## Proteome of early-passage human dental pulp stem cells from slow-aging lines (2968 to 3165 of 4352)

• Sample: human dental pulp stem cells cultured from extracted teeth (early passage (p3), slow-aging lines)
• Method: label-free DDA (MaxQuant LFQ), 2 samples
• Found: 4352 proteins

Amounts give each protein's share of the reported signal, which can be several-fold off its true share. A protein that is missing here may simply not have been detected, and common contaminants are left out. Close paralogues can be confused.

HM13 [Q8TCT9]: 8.3 ppm; SLC7A5 [Q01650]: 8.2 ppm; THOC3 [Q96J01]: 8.2 ppm; TAOK1 [Q7L7X3]: 8.2 ppm; BCKDHA [P12694]: 8.2 ppm; RNPS1 [Q15287]: 8.2 ppm; RIOK2 [Q9BVS4]: 8.2 ppm; MTOR [P42345]: 8.2 ppm; SPC24 [K7EJH0]: 8.2 ppm; SLC25A24 [Q6NUK1]: 8.2 ppm; BICD1 [Q96G01]: 8.2 ppm; SEC61G [P60059]: 8.2 ppm.
SIRT2 [Q8IXJ6]: 8.2 ppm; MAGED1 [Q9Y5V3]: 8.2 ppm; GSTT2B/GSTT2 [P0CG30]: 8.2 ppm; SLC25A1 [P53007]: 8.2 ppm; FAS [P25445]: 8.2 ppm; EBNA1BP2 [Q99848]: 8.2 ppm; MRPS35 [P82673]: 8.2 ppm; MYL6B [P14649]: 8.2 ppm; EEFSEC [P57772]: 8.2 ppm; TIA1 [P31483]: 8.1 ppm; HYI [Q5T013]: 8.1 ppm; ARHGEF40 [Q8TER5]: 8.1 ppm.
VPS33B [Q9H267]: 8.1 ppm; SPECC1 [Q5M775]: 8.1 ppm; GMFG [O60234]: 8.1 ppm, seen in 1 of 2; C8orf82 [Q6P1X6]: 8.1 ppm; EDC3 [Q96F86]: 8 ppm; LRCH3 [Q96II8]: 8 ppm; EPG5 [Q9HCE0]: 8 ppm; OSBPL1A [Q9BXW6]: 8 ppm; GNAI3 [P08754]: 8 ppm; UTP14A [Q9BVJ6]: 8 ppm; MCCC1 [Q96RQ3]: 8 ppm; KIF3A [Q9Y496]: 8 ppm.
UQCR10 [Q9UDW1]: 8 ppm; MBOAT7 [Q96N66]: 7.9 ppm; UBE4B [O95155]: 7.9 ppm; PNN [Q9H307]: 7.9 ppm; TOR1A [O14656]: 7.9 ppm; PLCB1 [Q9NQ66]: 7.9 ppm; PRKAR2B [P31323]: 7.9 ppm; STK17B [O94768]: 7.9 ppm; SEC11A [P67812]: 7.9 ppm; CUL5 [Q93034]: 7.9 ppm; FTSJ3 [Q8IY81]: 7.9 ppm; GNA13 [Q14344]: 7.8 ppm.
VIRMA [Q69YN4]: 7.8 ppm; WASHC3 [Q9Y3C0]: 7.8 ppm; APP [P05067]: 7.8 ppm; ADAM10 [O14672]: 7.8 ppm; ARIH1 [Q9Y4X5]: 7.8 ppm; LIMCH1 [Q9UPQ0]: 7.8 ppm; CPSF7 [Q8N684]: 7.8 ppm; TXNIP [Q9H3M7]: 7.8 ppm; COG1 [Q8WTW3]: 7.8 ppm; NUP85 [Q9BW27]: 7.8 ppm; RNASEH2C [Q8TDP1]: 7.8 ppm; DNAH8 [Q96JB1]: 7.8 ppm.
CC2D1B [Q5T0F9]: 7.8 ppm; SPC25 [Q9HBM1]: 7.7 ppm; CDH13 [P55290]: 7.7 ppm; KRR1 [Q13601]: 7.7 ppm; ZBTB8OS [Q8IWT0]: 7.7 ppm; EXOSC4 [Q9NPD3]: 7.7 ppm; EXOSC5 [Q9NQT4]: 7.7 ppm; HMOX2 [P30519]: 7.7 ppm; MINDY3 [Q9H8M7]: 7.7 ppm; TSPYL1 [Q9H0U9]: 7.6 ppm, seen in 1 of 2; FKBP11 [Q9NYL4]: 7.6 ppm; KIF1B [O60333]: 7.6 ppm.
PCDHGB5/PCDHGB4/PCDHGB1/… [Q9Y5G0]: 7.6 ppm; QRICH1 [Q2TAL8]: 7.6 ppm; SIAE [Q9HAT2]: 7.6 ppm; UBE2R2 [Q712K3]: 7.6 ppm; CERT1 [Q9Y5P4]: 7.6 ppm; EFS [O43281]: 7.6 ppm; TIMM50 [Q3ZCQ8]: 7.6 ppm; CERCAM [Q5T4B2]: 7.6 ppm; MARF1 [Q9Y4F3]: 7.5 ppm; PCCB [P05166]: 7.5 ppm; GPD1L [Q8N335]: 7.5 ppm; WIPF1 [O43516]: 7.5 ppm.
OAS3 [Q9Y6K5]: 7.5 ppm; USP11 [P51784]: 7.5 ppm; RRM2 [P31350]: 7.5 ppm; CAMK2G [Q13555]: 7.5 ppm; RBM42 [Q9BTD8]: 7.5 ppm; EMC7 [Q9NPA0]: 7.5 ppm; IKBKB [O14920]: 7.5 ppm; P4HTM [Q9NXG6]: 7.5 ppm; RBBP6 [Q7Z6E9]: 7.4 ppm; GRSF1 [Q12849]: 7.4 ppm; PLA2G15 [Q8NCC3]: 7.4 ppm; PEF1 [Q9UBV8]: 7.4 ppm.
LYSMD2 [Q8IV50]: 7.4 ppm; SERPINE2 [P07093]: 7.4 ppm; ATP5PB [P24539]: 7.4 ppm; EMC8 [O43402]: 7.4 ppm; BRAP [Q7Z569]: 7.3 ppm; VAV2 [P52735]: 7.3 ppm; KDM3B [Q7LBC6]: 7.3 ppm; DHFR [P00374]: 7.3 ppm; RETREG3 [Q86VR2]: 7.3 ppm; SAP30BP [Q9UHR5]: 7.3 ppm; HMGCS1 [Q01581]: 7.3 ppm; HSPA4L [O95757]: 7.2 ppm.
CDC16 [Q13042]: 7.2 ppm; RABEPK [Q7Z6M1]: 7.2 ppm; CHM [P24386]: 7.2 ppm; ITCH [Q96J02]: 7.2 ppm; UBL4A [P11441]: 7.2 ppm; PIP4K2B [P78356]: 7.2 ppm; RTF2 [Q9BY42]: 7.2 ppm; STXBP5 [Q5T5C0]: 7.2 ppm; CLPB [Q9H078]: 7.2 ppm; PTPRK [Q15262]: 7.1 ppm; GIT1 [Q9Y2X7]: 7.1 ppm; ANKLE2 [Q86XL3]: 7.1 ppm.
VCPIP1 [Q96JH7]: 7.1 ppm; RBX1 [P62877]: 7.1 ppm; COMMD6 [Q7Z4G1]: 7.1 ppm; AFG2A [Q8NB90]: 7.1 ppm; DHX38 [Q92620]: 7.1 ppm; PDPR [Q8NCN5]: 7.1 ppm; PLAU [P00749]: 7.1 ppm; CDC23 [Q9UJX2]: 7.1 ppm; BLOC1S1 [P78537]: 7 ppm; GUSB [P08236]: 7 ppm; DOCK5 [Q9H7D0]: 7 ppm; MRPL1 [Q9BYD6]: 7 ppm.
SUN2 [Q9UH99]: 7 ppm; PIH1D1 [Q9NWS0]: 7 ppm; DNAJB6 [O75190]: 7 ppm; FGF2 [P09038]: 7 ppm; ZFP36L2/ZFP36L1 [P47974]: 7 ppm; MPZL1 [O95297]: 7 ppm; AASS [Q9UDR5]: 7 ppm; MTCH2 [Q9Y6C9]: 7 ppm; ADAMTS1 [Q9UHI8]: 7 ppm; MACROD1 [Q9BQ69]: 7 ppm; FTL [P02792]: 6.9 ppm; TBRG4 [Q969Z0]: 6.9 ppm.
DNTTIP2 [Q5QJE6]: 6.9 ppm; EPHA5 [P54756]: 6.9 ppm, seen in 1 of 2; SUPT4H1 [P63272]: 6.9 ppm; NDUFB10 [O96000]: 6.9 ppm; TUBGCP3 [Q96CW5]: 6.9 ppm; GALNT2 [Q10471]: 6.9 ppm; MRPS9 [P82933]: 6.9 ppm; SDC4 [P31431]: 6.9 ppm; TRAFD1 [O14545]: 6.9 ppm; CLPX [O76031]: 6.9 ppm; ATP2B1 [P20020]: 6.9 ppm; LPIN1 [Q14693]: 6.9 ppm.
PPAT [Q06203]: 6.8 ppm; MPP2 [Q14168]: 6.8 ppm; CHMP2B [Q9UQN3]: 6.8 ppm; ARHGEF12 [Q9NZN5]: 6.8 ppm; RRS1 [Q15050]: 6.8 ppm; MRPS10 [P82664]: 6.8 ppm; HMGN1 [P05114]: 6.8 ppm; PHYHD1 [Q5SRE7]: 6.7 ppm; AGPAT1 [Q99943]: 6.7 ppm; TCAF1 [Q9Y4C2]: 6.7 ppm; RAD21 [O60216]: 6.7 ppm; TRMT10C [Q7L0Y3]: 6.7 ppm.
LDB3 [O75112]: 6.7 ppm; RIDA [P52758]: 6.7 ppm; NUDT16 [Q96DE0]: 6.7 ppm; CHLSN [Q9BRJ6]: 6.7 ppm; VPS25 [Q9BRG1]: 6.7 ppm; RPTOR [Q8N122]: 6.7 ppm; NECAP1 [Q8NC96]: 6.7 ppm; KIF23 [Q02241]: 6.7 ppm; COMMD10 [Q9Y6G5]: 6.6 ppm; ARRB1 [P49407]: 6.6 ppm; DIP2B [Q9P265]: 6.6 ppm; SIRT5 [Q9NXA8]: 6.6 ppm.
DDX27 [Q96GQ7]: 6.6 ppm; SNF8 [Q96H20]: 6.6 ppm; OPLAH [O14841]: 6.6 ppm; GCC2 [Q8IWJ2]: 6.6 ppm; CFDP1 [Q9UEE9]: 6.6 ppm; BCAR3 [O75815]: 6.6 ppm; AKT2 [P31751]: 6.6 ppm; STK10 [O94804]: 6.6 ppm; ACSF2 [Q96CM8]: 6.6 ppm; NECTIN2 [Q92692]: 6.6 ppm; CHCHD4 [Q8N4Q1]: 6.6 ppm; PDPK1/PDPK2P [O15530]: 6.6 ppm.
TGOLN2 [O43493]: 6.6 ppm; LYAR [Q9NX58]: 6.6 ppm; MT-CO2 [P00403]: 6.5 ppm; SIK3 [Q9Y2K2]: 6.5 ppm; CCBE1 [Q6UXH8]: 6.5 ppm; SNX29 [Q8TEQ0]: 6.5 ppm.